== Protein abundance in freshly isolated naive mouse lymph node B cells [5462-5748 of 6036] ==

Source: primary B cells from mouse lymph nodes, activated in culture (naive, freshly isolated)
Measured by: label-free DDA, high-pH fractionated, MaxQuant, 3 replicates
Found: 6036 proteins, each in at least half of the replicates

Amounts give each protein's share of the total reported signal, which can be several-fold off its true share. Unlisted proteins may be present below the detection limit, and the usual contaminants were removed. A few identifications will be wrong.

Rank,Gene,Description,Share (ppm)
5462,Ctso,Cathepsin O,1.3
5463,Rab29,Ras-related protein Rab-7L1,1.3
5464,Strada,STE20-related kinase adapter protein alpha,1.3
5465,Eri1,3'-5' exoribonuclease 1,1.3
5466,Znf691,Zinc finger protein 691,1.3
5467,Bsdc1,BSD domain-containing protein 1,1.3
5468,Casp7,Caspase-7,1.3
5469,Sft2d3,Vesicle transport protein SFT2C,1.3
5470,Csad,Cysteine sulfinic acid decarboxylase,1.3
5471,B3gnt8,"UDP-GlcNAc:betaGal beta-1,3-N-acetylglucosaminyltransferase 8",1.3
5472,Mtres1,Mitochondrial transcription rescue factor 1,1.3
5473,Trim27,Zinc finger protein RFP,1.3
5474,Zdhhc3,Palmitoyltransferase ZDHHC3,1.3
5475,Dpy19l1,Protein C-mannosyl-transferase DPY19L1,1.3
5476,Zcrb1,Zinc finger CCHC-type and RNA-binding motif-containing protein 1,1.3
5477,Ssr3,Translocon-associated protein subunit gamma,1.3
5478,Bcl2l11,Bcl-2-like protein 11,1.3
5479,Tyw3,tRNA wybutosine-synthesizing protein 3 homolog,1.3
5480,Pigx,"GPI alpha-1,4-mannosyltransferase I, stabilizing subunit",1.3
5481,Mgat2,"Alpha-1,6-mannosyl-glycoprotein 2-beta-N-acetylglucosaminyltransferase",1.3
5482,Pfn2,Profilin-2,1.3
5483,Znf511,Zinc finger protein 511,1.3
5484,Parl,"Presenilin-associated rhomboid-like protein, mitochondrial",1.3
5485,Zdhhc17,Palmitoyltransferase ZDHHC17,1.3
5486,Ifi208,Interferon-activable protein 208,1.3
5487,Etv3,ETS translocation variant 3,1.3
5488,Usp11,Ubiquitin carboxyl-terminal hydrolase 11,1.3
5489,Ttyh3,Protein tweety homolog 3,1.3
5490,Spns1,Protein spinster homolog 1,1.3
5491,Pik3c2a,Phosphatidylinositol 4-phosphate 3-kinase C2 domain-containing subunit alpha,1.3
5492,Rrn3,RNA polymerase I-specific transcription initiation factor RRN3,1.3
5493,Nxn,Nucleoredoxin,1.3
5494,Cdpf1,Cysteine-rich DPF motif domain-containing protein 1,1.3
5495,Poglut1,Protein O-glucosyltransferase 1,1.3
5496,Drosha,Ribonuclease 3,1.3
5497,Mef2a,Myocyte-specific enhancer factor 2A,1.3
5498,Gpsm1,G-protein-signaling modulator 1,1.3
5499,Wdhd1,WD repeat and HMG-box DNA-binding protein 1,1.3
5500,Shprh,E3 ubiquitin-protein ligase SHPRH,1.3
5501,Cep128,Centrosomal protein of 128 kDa,1.3
5502,Sco2,"Protein SCO2 homolog, mitochondrial",1.2
5503,Bmi1,Polycomb complex protein BMI-1,1.2
5504,Alkbh7,"Alpha-ketoglutarate-dependent dioxygenase alkB homolog 7, mitochondrial",1.2
5505,Med25,Mediator of RNA polymerase II transcription subunit 25,1.2
5506,Dhx33,ATP-dependent RNA helicase DHX33,1.2
5507,Ascc2,Activating signal cointegrator 1 complex subunit 2,1.2
5508,Kmt2e,Inactive histone-lysine N-methyltransferase 2E,1.2
5509,Saysd1,SAYSvFN domain-containing protein 1,1.2
5510,Sos1,Son of sevenless homolog 1,1.2
5511,Rab3d,Ras-related protein Rab-3D,1.2
5512,Zng1,Zinc-regulated GTPase metalloprotein activator 1,1.2
5513,Psen2,Presenilin-2,1.2
5514,Fahd1,"Oxaloacetate tautomerase FAHD1, mitochondrial",1.2
5515,Flywch1,FLYWCH-type zinc finger-containing protein 1,1.2
5516,Pias2,E3 SUMO-protein ligase PIAS2,1.2
5517,Srf,Serum response factor,1.2
5518,Zbtb33,Transcriptional regulator Kaiso,1.2
5519,Yif1a,Protein YIF1A,1.2
5520,Arfgap3,ADP-ribosylation factor GTPase-activating protein 3,1.2
5521,Ucp1,Mitochondrial brown fat uncoupling protein 1,1.2
5522,Gnaq,Guanine nucleotide-binding protein G(q) subunit alpha,1.2
5523,Nars2,Asparaginyl-tRNA synthetase,1.2
5524,Dhrs11,Dehydrogenase/reductase SDR family member 11,1.2
5525,Gtpbp6,Putative GTP-binding protein 6,1.2
5526,Vps37a,Vacuolar protein sorting-associated protein 37A,1.2
5527,Ndufaf5,"Arginine-hydroxylase NDUFAF5, mitochondrial",1.2
5528,Sgsm3,Small G protein signaling modulator 3,1.2
5529,Rab6b,Ras-related protein Rab-6B,1.2
5530,Itm2b,Integral membrane protein 2B,1.2
5531,Top3a,DNA topoisomerase 3-alpha,1.2
5532,Phkg2,"Phosphorylase b kinase gamma catalytic chain, liver/testis isoform",1.2
5533,Nat9,Alpha/beta-tubulin-N-acetyltransferase 9,1.2
5534,Mars2,"Methionine--tRNA ligase, mitochondrial",1.2
5535,Nudt8,Mitochondrial coenzyme A diphosphatase NUDT8,1.2
5536,Tmem186,Transmembrane protein 186,1.2
5537,Ei24,Etoposide-induced protein 2.4,1.2
5538,Dag1,Dystroglycan 1,1.2
5539,Utrn,Utrophin,1.2
5540,Nrbf2,Nuclear receptor-binding factor 2,1.2
5541,Rcc1l,RCC1-like G exchanging factor-like protein,1.2
5542,Ankib1,Ankyrin repeat and IBR domain-containing protein 1,1.2
5543,Ogfod3,2-oxoglutarate and iron-dependent oxygenase domain-containing protein 3,1.2
5544,Snx11,Sorting nexin-11,1.2
5545,Mrps12,Small ribosomal subunit protein uS12m,1.2
5546,Haus2,HAUS augmin-like complex subunit 2,1.2
5547,Calcoco1,Calcium-binding and coiled-coil domain-containing protein 1,1.2
5548,Pip4p2,"Type 2 phosphatidylinositol 4,5-bisphosphate 4-phosphatase",1.2
5549,Sh2b1,SH2B adapter protein 1,1.1
5550,Nfkbid,NF-kappa-B inhibitor delta,1.1
5551,Slc35a2,UDP-galactose translocator,1.1
5552,Epc2,Enhancer of polycomb homolog 2,1.1
5553,Phf10,PHD finger protein 10,1.1
5554,Bahd1,Bromo adjacent homology domain-containing 1 protein,1.1
5555,Foxp4,Forkhead box protein P4,1.1
5556,Otud5,OTU domain-containing protein 5,1.1
5557,Fastkd5,"FAST kinase domain-containing protein 5, mitochondrial",1.1
5558,Riok3,Serine/threonine-protein kinase RIO3,1.1
5559,Secisbp2,Selenocysteine insertion sequence-binding protein 2,1.1
5560,Cenatac,Centrosomal AT-AC splicing factor,1.1
5561,B3gat3,Galactosylgalactosylxylosylprotein 3-beta-glucuronosyltransferase 3,1.1
5562,Znf335,Zinc finger protein 335,1.1
5563,Mterf2,"Transcription termination factor 2, mitochondrial",1.1
5564,Zbtb44,Zinc finger and BTB domain-containing protein 44,1.1
5565,Col1a1,Collagen alpha-1(I) chain,1.1
5566,Foxk2,Forkhead box protein K2,1.1
5567,Prxl2b,Prostamide/prostaglandin F synthase,1.1
5568,Ncapd2,Condensin complex subunit 1,1.1
5569,Ptpre,Receptor-type tyrosine-protein phosphatase epsilon,1.1
5570,Ap2s1,AP-2 complex subunit sigma,1.1
5571,Sdc4,Syndecan-4,1.1
5572,Bcl9,B-cell CLL/lymphoma 9 protein,1.1
5573,Naa20,N-alpha-acetyltransferase 20,1.1
5574,Txn2,"Thioredoxin, mitochondrial",1.1
5575,Abhd17a,Alpha/beta hydrolase domain-containing protein 17A,1.1
5576,Med4,Mediator of RNA polymerase II transcription subunit 4,1.1
5577,Itfg1,T-cell immunomodulatory protein,1.1
5578,R3hcc1,R3H and coiled-coil domain-containing protein 1,1.1
5579,Mrps18c,Small ribosomal subunit protein bS18m,1.1
5580,Brf1,Transcription factor IIIB 90 kDa subunit,1.1
5581,Ube3b,Ubiquitin-protein ligase E3B,1.1
5582,N4bp2l1,NEDD4-binding protein 2-like 1,1.1
5583,Vcpkmt,Protein N-lysine methyltransferase METTL21D,1.1
5584,Pyroxd1,Pyridine nucleotide-disulfide oxidoreductase domain-containing protein 1,1.1
5585,Wdr41,WD repeat-containing protein 41,1.1
5586,Rassf3,Ras association domain-containing protein 3,1.1
5587,Iqcb1,IQ calmodulin-binding motif-containing protein 1,1.1
5588,Mast3,Microtubule-associated serine/threonine-protein kinase 3,1.1
5589,Znrd2,Protein ZNRD2,1.1
5590,Neurl3,E3 ubiquitin-protein ligase NEURL3,1.1
5591,Hps1,BLOC-3 complex member HPS1,1.1
5592,Zfp809,Zinc finger protein 809,1.1
5593,Gtf3c6,General transcription factor 3C polypeptide 6,1
5594,Pofut2,GDP-fucose protein O-fucosyltransferase 2,1
5595,Itpk1,Inositol-tetrakisphosphate 1-kinase,1
5596,Cep78,Centrosomal protein of 78 kDa,1
5597,Slc16a1,Monocarboxylate transporter 1,1
5598,Gaa,Lysosomal alpha-glucosidase,1
5599,Cbx4,E3 SUMO-protein ligase CBX4,1
5600,Tdrd3,Tudor domain-containing protein 3,1
5601,Hycc2,Hyccin 2,1
5602,Nkrf,NF-kappa-B-repressing factor,1
5603,Ddx28,Probable ATP-dependent RNA helicase DDX28,1
5604,Kptn,KICSTOR complex protein kaptin,1
5605,Rnf115,E3 ubiquitin-protein ligase RNF115,1
5606,Marf1,Meiosis regulator and mRNA stability factor 1,1
5607,Ssh3,Protein phosphatase Slingshot homolog 3,1
5608,Accs,1-aminocyclopropane-1-carboxylate synthase-like protein 1,1
5609,Panx1,Pannexin-1,1
5610,Acot11,Acyl-coenzyme A thioesterase 11,1
5611,Micall1,MICAL-like protein 1,1
5612,Mkln1,Muskelin,1
5613,Pttg1ip,Pituitary tumor-transforming gene 1 protein-interacting protein,1
5614,Aggf1,Angiogenic factor with G patch and FHA domains 1,1
5615,Ttc39b,Tetratricopeptide repeat protein 39B,1
5616,Arap2,"Arf-GAP with Rho-GAP domain, ANK repeat and PH domain-containing protein 2",1
5617,Ccdc15,Coiled-coil domain-containing protein 15,1
5618,Gemin2,Gem-associated protein 2,0.99
5619,Gpn3,GPN-loop GTPase 3,0.99
5620,Eif2ak3,Eukaryotic translation initiation factor 2-alpha kinase 3,0.99
5621,Eeig1,Early estrogen-induced gene 1 protein,0.99
5622,Gpn2,GPN-loop GTPase 2,0.99
5623,Mon1a,Vacuolar fusion protein MON1 homolog A,0.98
5624,Zdhhc5,Palmitoyltransferase ZDHHC5,0.98
5625,Psen1,Presenilin-1,0.98
5626,Mrps18a,Large ribosomal subunit protein mL66,0.98
5627,Nck2,Cytoplasmic protein NCK2,0.98
5628,Ccdc88a,Girdin,0.97
5629,Pop7,Ribonuclease P protein subunit p20,0.97
5630,Map3k8,Mitogen-activated protein kinase kinase kinase 8,0.97
5631,Rad18,E3 ubiquitin-protein ligase RAD18,0.97
5632,Hells,Lymphocyte-specific helicase,0.97
5633,Ccdc82,Coiled-coil domain-containing protein 82,0.97
5634,Mettl18,Histidine protein methyltransferase 1 homolog,0.96
5635,Mink1,Misshapen-like kinase 1,0.96
5636,Agap3,"Arf-GAP with GTPase, ANK repeat and PH domain-containing protein 3",0.96
5637,Ciao2b,Cytosolic iron-sulfur assembly component 2B,0.96
5638,Slc35c1,GDP-fucose transporter 1,0.95
5639,Gpr108,Protein GPR108,0.95
5640,Mpv17,Mitochondrial inner membrane protein Mpv17,0.95
5641,Dmac2l,"ATP synthase subunit s, mitochondrial",0.94
5642,Znf296,Zinc finger protein 296,0.94
5643,Slc38a7,Sodium-coupled neutral amino acid transporter 7,0.94
5644,Helz,Probable helicase with zinc finger domain,0.94
5645,Rfx7,DNA-binding protein RFX7,0.94
5646,Txnip,Thioredoxin-interacting protein,0.93
5647,Gtf2h3,General transcription factor IIH subunit 3,0.93
5648,Zbtb17,Zinc finger and BTB domain-containing protein 17,0.93
5649,Xiap,E3 ubiquitin-protein ligase XIAP,0.93
5650,Foxj2,Forkhead box protein J2,0.93
5651,Nt5dc3,5'-nucleotidase domain-containing protein 3,0.92
5652,Arel1,Apoptosis-resistant E3 ubiquitin protein ligase 1,0.91
5653,Abca3,Phospholipid-transporting ATPase ABCA3,0.91
5654,Yaf2,YY1-associated factor 2,0.91
5655,Dnajc19,Mitochondrial import inner membrane translocase subunit TIM14,0.91
5656,L3mbtl2,Lethal(3)malignant brain tumor-like protein 2,0.91
5657,Znf106,Zinc finger protein 106,0.91
5658,Tent2,Poly(A) RNA polymerase GLD2,0.9
5659,Arhgap24,Rho GTPase-activating protein 24,0.9
5660,Klhl42,Kelch-like protein 42,0.9
5661,Cnr2,Cannabinoid receptor 2,0.9
5662,Nr2c2ap,Nuclear receptor 2C2-associated protein,0.9
5663,Znf146,Zinc finger protein OZF,0.9
5664,P01636,Ig kappa chain V-V region MOPC 149,0.9
5665,Ppp1r16b,Protein phosphatase 1 regulatory inhibitor subunit 16B,0.89
5666,Ctdsp1,Carboxy-terminal domain RNA polymerase II polypeptide A small phosphatase 1,0.89
5667,Pex6,Peroxisomal ATPase PEX6,0.89
5668,Pdcd2l,Programmed cell death protein 2-like,0.89
5669,Ssbp3/Ssbp2,Single-stranded DNA-binding protein 3,0.89
5670,Gpr180,Integral membrane protein GPR180,0.89
5671,Tmem256,Transmembrane protein 256,0.88
5672,Numbl,Numb-like protein,0.88
5673,Lgals3bp,Galectin-3-binding protein,0.88
5674,Mus81,Structure-specific endonuclease subunit MUS81,0.88
5675,Azi2,5-azacytidine-induced protein 2,0.87
5676,N4bp2l2,NEDD4-binding protein 2-like 2,0.87
5677,Golm1,Golgi membrane protein 1,0.87
5678,Cox17,Cytochrome c oxidase copper chaperone,0.87
5679,Bbx,HMG box transcription factor BBX,0.87
5680,Slc38a2,Sodium-coupled neutral amino acid symporter 2,0.87
5681,Znf451,E3 SUMO-protein ligase ZNF451,0.87
5682,Gpam,"Glycerol-3-phosphate acyltransferase 1, mitochondrial",0.86
5683,Tyw5,tRNA wybutosine-synthesizing protein 5,0.86
5684,Pigo,"GPI ethanolamine phosphate transferase 3, catalytic subunit",0.86
5685,Tusc3,Dolichyl-diphosphooligosaccharide--protein glycosyltransferase subunit TUSC3,0.86
5686,Cyp51a1,Lanosterol 14-alpha demethylase,0.86
5687,Fhip2b,FHF complex subunit HOOK-interacting protein 2B,0.86
5688,Eogt,EGF domain-specific O-linked N-acetylglucosamine transferase,0.86
5689,Kif1c,Kinesin-like protein KIF1C,0.85
5690,Kdm5c,Lysine-specific demethylase 5C,0.85
5691,Them4,Acyl-coenzyme A thioesterase THEM4,0.85
5692,Fars2,"Phenylalanine--tRNA ligase, mitochondrial",0.85
5693,Taf1a,TATA box-binding protein-associated factor RNA polymerase I subunit A,0.85
5694,Rere,Arginine-glutamic acid dipeptide repeats protein,0.84
5695,Efemp1,EGF-containing fibulin-like extracellular matrix protein 1,0.84
5696,Vps26b,Vacuolar protein sorting-associated protein 26B,0.83
5697,Epm2aip1,EPM2A-interacting protein 1,0.83
5698,Supt7l,STAGA complex 65 subunit gamma,0.83
5699,Traf1,TNF receptor-associated factor 1,0.83
5700,Gtf2a1,Transcription initiation factor IIA subunit 1,0.83
5701,Znf24,Zinc finger protein 24,0.83
5702,Sla,Src-like-adapter,0.83
5703,Slc25a45,Solute carrier family 25 member 45,0.83
5704,Ergic2,Endoplasmic reticulum-Golgi intermediate compartment protein 2,0.82
5705,Hax1,HCLS1-associated protein X-1,0.82
5706,Q5XFZ0,UPF0711 protein C18orf21 homolog,0.82
5707,Ankmy2,Ankyrin repeat and MYND domain-containing protein 2,0.82
5708,Tmem97,Sigma intracellular receptor 2,0.82
5709,Spata6,Spermatogenesis-associated protein 6,0.81
5710,Clic6,Chloride intracellular channel protein 6,0.81
5711,Natd1,Protein NATD1,0.81
5712,Smim8,Small integral membrane protein 8,0.8
5713,Siglec1,Sialoadhesin,0.8
5714,Fam210a,Protein FAM210A,0.8
5715,Daglb,Diacylglycerol lipase-beta,0.8
5716,Mppe1,Metallophosphoesterase 1,0.8
5717,Ctnna1,Catenin alpha-1,0.79
5718,Kif16b,Kinesin-like protein KIF16B,0.79
5719,Ift25,Intraflagellar transport protein 25 homolog,0.79
5720,Clec16a,Protein CLEC16A,0.79
5721,Znhit2,Zinc finger HIT domain-containing protein 2,0.79
5722,Manea,"Glycoprotein endo-alpha-1,2-mannosidase",0.78
5723,Ccdc77,Coiled-coil domain-containing protein 77,0.78
5724,Yju2b,Probable splicing factor YJU2B,0.78
5725,Gid8,Glucose-induced degradation protein 8 homolog,0.77
5726,Tdg,G/T mismatch-specific thymine DNA glycosylase,0.77
5727,Phospho2,Pyridoxal phosphate phosphatase PHOSPHO2,0.77
5728,Rgs10,Regulator of G-protein signaling 10,0.77
5729,Eef2k,Eukaryotic elongation factor 2 kinase,0.76
5730,Fbxl15,F-box/LRR-repeat protein 15,0.76
5731,Itprid2,Protein ITPRID2,0.76
5732,Bcdin3d,RNA 5'-monophosphate methyltransferase,0.76
5733,Morf4l2,Mortality factor 4-like protein 2,0.76
5734,B3galt6,"Beta-1,3-galactosyltransferase 6",0.76
5735,Jak2,Tyrosine-protein kinase JAK2,0.75
5736,Sec24a,Protein transport protein Sec24A,0.75
5737,Pcgf6,Polycomb group RING finger protein 6,0.75
5738,Plekhg2,Pleckstrin homology domain-containing family G member 2,0.74
5739,Phyh,"Phytanoyl-CoA dioxygenase, peroxisomal",0.74
5740,Scai,Protein SCAI,0.74
5741,Ankrd11,Ankyrin repeat domain-containing protein 11,0.74
5742,Hmg20b,SWI/SNF-related matrix-associated actin-dependent regulator of chromatin subfamily E member 1-related,0.73
5743,Tns3,Tensin-3,0.73
5744,Ankrd46,Ankyrin repeat domain-containing protein 46,0.72
5745,Pank3,Pantothenate kinase 3,0.72
5746,Cfap418,Cilia- and flagella-associated protein 418,0.72
5747,Sipa1l1,Signal-induced proliferation-associated 1-like protein 1,0.72
5748,Birc3,Baculoviral IAP repeat-containing protein 3,0.71